**CTHT_0053960 – Glyoxal oxidase-like protein, Chaetomium thermophilum**

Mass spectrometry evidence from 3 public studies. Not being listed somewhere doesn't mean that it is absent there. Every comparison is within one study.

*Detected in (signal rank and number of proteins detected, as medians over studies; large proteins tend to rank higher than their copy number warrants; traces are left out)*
cultured cells	no. 740 of 5000 (1 study)
mycelium	no. 910 of 3700 (1 study)

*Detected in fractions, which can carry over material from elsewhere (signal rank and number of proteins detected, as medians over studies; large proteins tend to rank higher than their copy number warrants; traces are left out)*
cultured cells, high-molecular-weight SEC fractions	no. 690 of 3000 (1 study)